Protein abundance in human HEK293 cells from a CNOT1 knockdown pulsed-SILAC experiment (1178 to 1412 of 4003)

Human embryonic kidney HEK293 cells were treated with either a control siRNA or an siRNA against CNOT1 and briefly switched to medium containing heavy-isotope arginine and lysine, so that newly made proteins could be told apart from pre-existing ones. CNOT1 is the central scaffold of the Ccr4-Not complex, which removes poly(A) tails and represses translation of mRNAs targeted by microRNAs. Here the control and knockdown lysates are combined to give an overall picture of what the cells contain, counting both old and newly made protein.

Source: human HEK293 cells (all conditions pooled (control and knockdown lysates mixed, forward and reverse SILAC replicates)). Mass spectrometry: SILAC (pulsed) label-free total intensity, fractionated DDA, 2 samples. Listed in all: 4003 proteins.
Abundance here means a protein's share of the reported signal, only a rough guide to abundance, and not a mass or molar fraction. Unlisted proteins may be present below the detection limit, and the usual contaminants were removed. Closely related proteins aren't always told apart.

1178. ARPC5 Actin-related protein 2/3 complex subunit 5 [O15511]	0.013%
1179. SNX1 Sorting nexin-1 [Q13596]	0.013%
1180. XPO5 Exportin-5 [Q9HAV4]	0.012%
1181. CMBL Carboxymethylenebutenolidase homolog [Q96DG6]	0.012%
1182. CIRBP Cold-inducible RNA-binding protein [Q14011]	0.012%
1183. CREB1/CREM Cyclic AMP-responsive element-binding protein 1 [P16220]	0.012%
1184. NUSAP1 Nucleolar and spindle-associated protein 1 [Q9BXS6]	0.012%
1185. RSBN1L Lysine-specific demethylase RSBN1L [Q6PCB5]	0.012%
1186. EIF2B3 Translation initiation factor eIF2B subunit gamma [Q9NR50]	0.012%
1187. NDRG3 Protein NDRG3 [Q9UGV2]	0.012%
1188. TTC9C Tetratricopeptide repeat protein 9C [Q8N5M4]	0.012%
1189. ATL2 Atlastin-2 [Q8NHH9]	0.012%
1190. COPE Coatomer subunit epsilon [O14579]	0.012%
1191. SIN3A Paired amphipathic helix protein Sin3a [Q96ST3]	0.012%
1192. ZFP91 E3 ubiquitin-protein ligase ZFP91 [Q96JP5]	0.012%
1193. DPYSL5 Dihydropyrimidinase-related protein 5 [Q9BPU6]	0.012%
1194. ACAA1 3-ketoacyl-CoA thiolase, peroxisomal [P09110]	0.012%
1195. IST1 IST1 homolog [P53990]	0.012%
1196. PSMB5 Proteasome subunit beta type-5 [P28074]	0.012%
1197. COTL1 Coactosin-like protein [Q14019]	0.012%
1198. COPA Coatomer subunit alpha [P53621]	0.012%
1199. ARCN1 Coatomer subunit delta [P48444]	0.012%
1200. VPS35 Vacuolar protein sorting-associated protein 35 [Q96QK1]	0.012%
1201. MRPL19 Large ribosomal subunit protein bL19m [P49406]	0.012%
1202. COX7C Cytochrome c oxidase subunit 7C, mitochondrial [P15954]	0.012%
1203. RALY RNA-binding protein Raly [Q9UKM9]	0.012%
1204. CDK12 Cyclin-dependent kinase 12 [Q9NYV4]	0.012%
1205. MPST 3-mercaptopyruvate sulfurtransferase [P25325]	0.012%
1206. MRRF Ribosome-recycling factor, mitochondrial [Q96E11]	0.012%
1207. MRPL44 Large ribosomal subunit protein mL44 [Q9H9J2]	0.012%
1208. MRFAP1 MORF4 family-associated protein 1 [Q9Y605]	0.012%
1209. HSD17B4 Peroxisomal multifunctional enzyme type 2 [P51659]	0.012%
1210. TSSC4 U5 small nuclear ribonucleoprotein TSSC4 [Q9Y5U2]	0.012%
1211. PDHX Pyruvate dehydrogenase protein X component, mitochondrial [O00330]	0.012%
1212. CMPK1 UMP-CMP kinase [P30085]	0.012%
1213. SUMF2 Inactive C-alpha-formylglycine-generating enzyme 2 [Q8NBJ7]	0.012%
1214. INIP SOSS complex subunit C [Q9NRY2]	0.012%
1215. DST Dystonin [Q03001]	0.012%
1216. NAP1L1 Nucleosome assembly protein 1 like 1 [F8W543]	0.012%
1217. PSIP1 PC4 and SFRS1-interacting protein [O75475]	0.012%
1218. MMGT1 ER membrane protein complex subunit 5 [Q8N4V1]	0.012%
1219. METAP1 Methionine aminopeptidase 1 [P53582]	0.012%
1220. CKS2 Cyclin-dependent kinases regulatory subunit 2 [P33552]	0.012%
1221. TTK Dual specificity protein kinase TTK [P33981]	0.012%
1222. TMSB4X Thymosin beta-4 [P62328]	0.012%
1223. ECPAS Proteasome adapter and scaffold protein ECM29 [Q5VYK3]	0.012%
1224. PSME3IP1 PSME3-interacting protein [Q9GZU8]	0.012%
1225. RBM38/RBM24 RNA-binding protein 38 [Q9H0Z9]	0.012%
1226. TFAM Transcription factor A, mitochondrial [Q00059]	0.012%
1227. GINS2 DNA replication complex GINS protein PSF2 [Q9Y248]	0.012%
1228. DNAJC9 DnaJ homolog subfamily C member 9 [Q8WXX5]	0.012%
1229. AP2A2 AP-2 complex subunit alpha-2 [O94973]	0.012%
1230. ALDH18A1 Delta-1-pyrroline-5-carboxylate synthase [P54886]	0.012%
1231. UFD1 Ubiquitin recognition factor in ER-associated degradation protein 1 [Q92890]	0.012%
1232. MT-ATP8 ATP synthase F(0) complex subunit 8 [P03928]	0.012%
1233. PSMD10 26S proteasome non-ATPase regulatory subunit 10 [O75832]	0.012%
1234. MRPS18B Small ribosomal subunit protein mS40 [Q9Y676]	0.012%
1235. CARS1 Cysteine--tRNA ligase, cytoplasmic [P49589]	0.012%
1236. SEC24C Protein transport protein Sec24C [P53992]	0.012%
1237. NPLOC4 Nuclear protein localization protein 4 homolog [Q8TAT6]	0.012%
1238. WDR1 WD repeat-containing protein 1 [O75083]	0.012%
1239. AKAP13 A-kinase anchor protein 13 [Q12802]	0.012%
1240. LAMC1 Laminin subunit gamma-1 [P11047]	0.012%
1241. RSL1D1 Ribosomal L1 domain-containing protein 1 [O76021]	0.012%
1242. TRMT1 tRNA (guanine(26)-N(2))-dimethyltransferase [Q9NXH9]	0.012%
1243. CASC3 Protein CASC3 [O15234]	0.012%
1244. TFG Protein TFG [Q92734]	0.012%
1245. ACBD3 Golgi resident protein GCP60 [Q9H3P7]	0.012%
1246. NDUFV1 NADH dehydrogenase [ubiquinone] flavoprotein 1, mitochondrial [P49821]	0.012%
1247. HIBCH 3-hydroxyisobutyryl-CoA hydrolase, mitochondrial [Q6NVY1]	0.012%
1248. RAB23 Ras-related protein Rab-23 [Q9ULC3]	0.012%
1249. NME1 Nucleoside diphosphate kinase A [P15531]	0.011%
1250. RBM14 RNA-binding protein 14 [Q96PK6]	0.011%
1251. GOSR1 Golgi SNAP receptor complex member 1 [O95249]	0.011%
1252. CC2D1A Coiled-coil and C2 domain-containing protein 1A [Q6P1N0]	0.011%
1253. TPD52L2 Tumor protein D54 [O43399]	0.011%
1254. PSMD12 26S proteasome non-ATPase regulatory subunit 12 [O00232]	0.011%
1255. C8orf33 UPF0488 protein C8orf33 [Q9H7E9]	0.011%
1256. BDH2 Dehydrogenase/reductase SDR family member 6 [Q9BUT1]	0.011%
1257. PLCB3 1-phosphatidylinositol 4,5-bisphosphate phosphodiesterase beta-3 [Q01970]	0.011%
1258. AK3 GTP:AMP phosphotransferase AK3, mitochondrial [Q9UIJ7]	0.011%
1259. RRP12 RRP12-like protein [Q5JTH9]	0.011%
1260. MED29 Mediator of RNA polymerase II transcription subunit 29 [Q9NX70]	0.011%
1261. LSM7 U6 snRNA-associated Sm-like protein LSm7 [Q9UK45]	0.011%
1262. EIF2S2 Eukaryotic translation initiation factor 2 subunit 2 [P20042]	0.011%
1263. MSH2 DNA mismatch repair protein Msh2 [P43246]	0.011%
1264. CSTF2T Cleavage stimulation factor subunit 2 tau variant [Q9H0L4]	0.011%
1265. CMC1 COX assembly mitochondrial protein homolog [Q7Z7K0]	0.011%
1266. GRSF1 G-rich sequence factor 1 [Q12849]	0.011%
1267. GGCT Gamma-glutamylcyclotransferase [O75223]	0.011%
1268. ENO2 Gamma-enolase [P09104]	0.011%
1269. HDDC2 5'-deoxynucleotidase HDDC2 [Q7Z4H3]	0.011%
1270. GTF2B Transcription initiation factor IIB [Q00403]	0.011%
1271. PICALM Phosphatidylinositol-binding clathrin assembly protein [Q13492]	0.011%
1272. ABRAXAS2 BRISC complex subunit Abraxas 2 [Q15018]	0.011%
1273. MBNL1 Muscleblind-like protein 1 [Q9NR56]	0.011%
1274. DNAJC2 DnaJ homolog subfamily C member 2 [Q99543]	0.011%
1275. RABEP1 Rab GTPase-binding effector protein 1 [Q15276]	0.011%
1276. NAPG Gamma-soluble NSF attachment protein [Q99747]	0.011%
1277. MRPL2 Large ribosomal subunit protein uL2m [Q5T653]	0.011%
1278. ANKHD1 Ankyrin repeat and KH domain-containing protein 1 [Q8IWZ3]	0.011%
1279. PAFAH1B3 Platelet-activating factor acetylhydrolase IB subunit alpha1 [Q15102]	0.011%
1280. CDCA3 Cell division cycle-associated protein 3 [Q99618]	0.011%
1281. ERP29 Endoplasmic reticulum resident protein 29 [P30040]	0.011%
1282. RNMT mRNA cap guanine-N(7) methyltransferase [O43148]	0.011%
1283. FDPS Farnesyl pyrophosphate synthase [P14324]	0.011%
1284. AKT1S1 Proline-rich AKT1 substrate 1 [Q96B36]	0.011%
1285. FARSB Phenylalanine--tRNA ligase beta subunit [Q9NSD9]	0.011%
1286. STRBP Spermatid perinuclear RNA-binding protein [Q96SI9]	0.011%
1287. CLCC1 Chloride channel CLIC-like protein 1 [Q96S66]	0.011%
1288. LIMA1 LIM domain and actin-binding protein 1 [Q9UHB6]	0.011%
1289. PTGFRN Prostaglandin F2 receptor negative regulator [Q9P2B2]	0.011%
1290. VAMP3 Vesicle-associated membrane protein 3 [Q15836]	0.011%
1291. PWP1 Periodic tryptophan protein 1 homolog [Q13610]	0.011%
1292. PARD3 Partitioning defective 3 homolog [Q8TEW0]	0.011%
1293. MORF4L2 Mortality factor 4-like protein 2 [Q15014]	0.011%
1294. VPS4B Vacuolar protein sorting-associated protein 4B [O75351]	0.011%
1295. REPIN1 DNA-binding protein REPIN1 [Q9BWE0]	0.011%
1296. UBR5 E3 ubiquitin-protein ligase UBR5 [O95071]	0.011%
1297. TNRC6A Trinucleotide repeat-containing gene 6A protein [Q8NDV7]	0.011%
1298. MICALL1 MICAL-like protein 1 [Q8N3F8]	0.011%
1299. PBK Lymphokine-activated killer T-cell-originated protein kinase [Q96KB5]	0.011%
1300. LACTB2 Endoribonuclease LACTB2 [Q53H82]	0.011%
1301. AAMDC Mth938 domain-containing protein [Q9H7C9]	0.011%
1302. RBIS Ribosomal biogenesis factor [Q8N0T1]	0.011%
1303. BNIP1 Vesicle transport protein SEC20 [Q12981]	0.011%
1304. THOC7 THO complex subunit 7 [Q6I9Y2]	0.011%
1305. RBM6 RNA-binding protein 6 [P78332]	0.011%
1306. CHD8 Chromodomain-helicase-DNA-binding protein 8 [Q9HCK8]	0.011%
1307. FGD6 FYVE, RhoGEF and PH domain-containing protein 6 [Q6ZV73]	0.011%
1308. SRPK1 SRSF protein kinase 1 [Q96SB4]	0.011%
1309. ATP6V1D V-type proton ATPase subunit D [Q9Y5K8]	0.011%
1310. MYEF2 Myelin expression factor 2 [Q9P2K5]	0.011%
1311. LZTFL1 Leucine zipper transcription factor-like protein 1 [Q9NQ48]	0.011%
1312. DDX20 Probable ATP-dependent RNA helicase DDX20 [Q9UHI6]	0.011%
1313. UQCRC2 Cytochrome b-c1 complex subunit 2, mitochondrial [P22695]	0.011%
1314. PPID Peptidyl-prolyl cis-trans isomerase D [Q08752]	0.011%
1315. LSM1 U6 snRNA-associated Sm-like protein LSm1 [O15116]	0.011%
1316. MOGS Mannosyl-oligosaccharide glucosidase [Q13724]	0.011%
1317. H4C1 Histone H4 [P62805]	0.011%
1318. CZIB CXXC motif containing zinc binding protein [Q9NWV4]	0.011%
1319. AGPS Alkyldihydroxyacetonephosphate synthase, peroxisomal [O00116]	0.011%
1320. PHPT1 14 kDa phosphohistidine phosphatase [Q9NRX4]	0.011%
1321. UQCRFS1/UQCRFS1P1 Cytochrome b-c1 complex subunit Rieske, mitochondrial [P47985]	0.011%
1322. PRPF4 U4/U6 small nuclear ribonucleoprotein Prp4 [O43172]	0.011%
1323. TRIR Telomerase RNA component interacting RNase [Q9BQ61]	0.011%
1324. CBX1 Chromobox protein homolog 1 [P83916]	0.011%
1325. PPP1R10 Serine/threonine-protein phosphatase 1 regulatory subunit 10 [Q96QC0]	0.011%
1326. COA3 Cytochrome c oxidase assembly factor 3 homolog, mitochondrial [Q9Y2R0]	0.01%
1327. RANBP9 Ran-binding protein 9 [Q96S59]	0.01%
1328. XPO7 Exportin-7 [Q9UIA9]	0.01%
1329. LRBA Lipopolysaccharide-responsive and beige-like anchor protein [P50851]	0.01%
1330. GFM1 Elongation factor G, mitochondrial [Q96RP9]	0.01%
1331. NAXE NAD(P)H-hydrate epimerase [Q8NCW5]	0.01%
1332. WDR5 WD repeat-containing protein 5 [P61964]	0.01%
1333. CCDC12 Coiled-coil domain-containing protein 12 [Q8WUD4]	0.01%
1334. GSS Glutathione synthetase [P48637]	0.01%
1335. NHERF2 Na(+)/H(+) exchange regulatory cofactor NHE-RF2 [Q15599]	0.01%
1336. ALDH1B1 Aldehyde dehydrogenase X, mitochondrial [P30837]	0.01%
1337. NELFA Negative elongation factor A [Q9H3P2]	0.01%
1338. PPP1R8 Nuclear inhibitor of protein phosphatase 1 [Q12972]	0.01%
1339. YLPM1 YLP motif-containing protein 1 [P49750]	0.01%
1340. MDN1 Midasin [Q9NU22]	0.01%
1341. WAC WW domain-containing adapter protein with coiled-coil [Q9BTA9]	0.01%
1342. TRIP10 Cdc42-interacting protein 4 [Q15642]	0.01%
1343. GTSE1 G2 and S phase-expressed protein 1 [Q9NYZ3]	0.01%
1344. ALDH5A1 Succinate-semialdehyde dehydrogenase, mitochondrial [P51649]	0.01%
1345. MCCC2 Methylcrotonoyl-CoA carboxylase beta chain, mitochondrial [Q9HCC0]	0.01%
1346. CLTB Clathrin light chain B [P09497]	0.01%
1347. PEPD Xaa-Pro dipeptidase [P12955]	0.01%
1348. SRSF9 Serine/arginine-rich splicing factor 9 [Q13242]	0.01%
1349. ATP6V1A V-type proton ATPase catalytic subunit A [P38606]	0.01%
1350. PPP4R3A Serine/threonine-protein phosphatase 4 regulatory subunit 3A [Q6IN85]	0.01%
1351. RAB11FIP1 Rab11 family-interacting protein 1 [Q6WKZ4]	0.01%
1352. VDAC3 Non-selective voltage-gated ion channel VDAC3 [Q9Y277]	0.01%
1353. TXNDC9 Thioredoxin domain-containing protein 9 [O14530]	0.01%
1354. GOLGA4 Golgin subfamily A member 4 [Q13439]	0.01%
1355. DDOST Dolichyl-diphosphooligosaccharide--protein glycosyltransferase 48 kDa subunit [P39656]	0.01%
1356. MOB1A/MOB1B MOB kinase activator 1A [Q9H8S9]	0.01%
1357. GLS Glutaminase kidney isoform, mitochondrial [O94925]	0.01%
1358. UMPS Uridine 5'-monophosphate synthase [P11172]	0.01%
1359. LRRC40 Leucine-rich repeat-containing protein 40 [Q9H9A6]	0.01%
1360. MARK2 Serine/threonine-protein kinase MARK2 [Q7KZI7]	0.01%
1361. CUL3 Cullin-3 [Q13618]	0.01%
1362. TIMM13 Mitochondrial import inner membrane translocase subunit Tim13 [Q9Y5L4]	0.01%
1363. ARL6IP4 ADP-ribosylation factor-like protein 6-interacting protein 4 [Q66PJ3]	0.01%
1364. ALKBH5 RNA demethylase ALKBH5 [Q6P6C2]	0.01%
1365. DIABLO Diablo IAP-binding mitochondrial protein [Q9NR28]	0.01%
1366. DHX36 ATP-dependent DNA/RNA helicase DHX36 [Q9H2U1]	0.01%
1367. SUPT4H1 Transcription elongation factor SPT4 [P63272]	0.01%
1368. AMPD2 AMP deaminase 2 [Q01433]	0.01%
1369. ILF3 Interleukin enhancer-binding factor 3 [Q12906]	0.01%
1370. APMAP Adipocyte plasma membrane-associated protein [Q9HDC9]	0.01%
1371. PPP1CA Serine/threonine-protein phosphatase PP1-alpha catalytic subunit [P62136]	0.01%
1372. PAF1 RNA polymerase II-associated factor 1 homolog [Q8N7H5]	0.01%
1373. DDRGK1 DDRGK domain-containing protein 1 [Q96HY6]	0.01%
1374. MBD3 Methyl-CpG-binding domain protein 3 [O95983]	0.01%
1375. RAD50 DNA repair protein RAD50 [Q92878]	0.01%
1376. GIPC1 PDZ domain-containing protein GIPC1 [O14908]	0.01%
1377. CRKL Crk-like protein [P46109]	0.0099%
1378. SLC4A1AP Kanadaptin [Q9BWU0]	0.0099%
1379. MRPL3 Large ribosomal subunit protein uL3m [P09001]	0.0099%
1380. USP19 Ubiquitin carboxyl-terminal hydrolase 19 [O94966]	0.0099%
1381. RNASEH2C Ribonuclease H2 subunit C [Q8TDP1]	0.0099%
1382. MRPS22 Small ribosomal subunit protein mS22 [P82650]	0.0099%
1383. RAP1GDS1 Rap1 GTPase-GDP dissociation stimulator 1 [P52306]	0.0099%
1384. REXO2 Oligoribonuclease, mitochondrial [Q9Y3B8]	0.0099%
1385. GOLGB1 Golgin subfamily B member 1 [Q14789]	0.0099%
1386. TACO1 Translational activator of cytochrome c oxidase 1 [Q9BSH4]	0.0099%
1387. LSM14A Protein LSM14 homolog A [Q8ND56]	0.0099%
1388. ZWINT Outer kinetochore KNL1 complex subunit ZWINT [O95229]	0.0098%
1389. ZCCHC8 Zinc finger CCHC domain-containing protein 8 [Q6NZY4]	0.0098%
1390. PRRC1 Protein PRRC1 [Q96M27]	0.0098%
1391. TOMM40 Mitochondrial import receptor subunit TOM40 homolog [O96008]	0.0098%
1392. DYNLT1 Dynein light chain Tctex-type 1 [P63172]	0.0098%
1393. RANBP2 E3 SUMO-protein ligase RanBP2 [P49792]	0.0098%
1394. TTC1 Tetratricopeptide repeat protein 1 [Q99614]	0.0098%
1395. MRPL38 Large ribosomal subunit protein mL38 [Q96DV4]	0.0098%
1396. SP1 Transcription factor Sp1 [P08047]	0.0098%
1397. NADK2 NAD kinase 2, mitochondrial [Q4G0N4]	0.0098%
1398. DLG1 Disks large homolog 1 [Q12959]	0.0097%
1399. MRPL32 Large ribosomal subunit protein bL32m [Q9BYC8]	0.0097%
1400. IARS1 Isoleucine--tRNA ligase, cytoplasmic [P41252]	0.0097%
1401. HEXB Beta-hexosaminidase subunit beta [P07686]	0.0097%
1402. CD44 CD44 antigen [P16070]	0.0097%
1403. ALCAM CD166 antigen [Q13740]	0.0097%
1404. DNAJB11 DnaJ homolog subfamily B member 11 [Q9UBS4]	0.0097%
1405. UCK2 Uridine-cytidine kinase 2 [Q9BZX2]	0.0097%
1406. AAMP Angio-associated migratory cell protein [Q13685]	0.0097%
1407. DBN1 Drebrin [Q16643]	0.0096%
1408. COA7 Cytochrome c oxidase assembly factor 7 [Q96BR5]	0.0096%
1409. ARFIP2 Arfaptin-2 [P53365]	0.0096%
1410. KNSTRN Small kinetochore-associated protein [Q9Y448]	0.0096%
1411. GNL2 Nucleolar GTP-binding protein 2 [Q13823]	0.0096%
1412. SLC25A11 Mitochondrial 2-oxoglutarate/malate carrier protein [Q02978]	0.0096%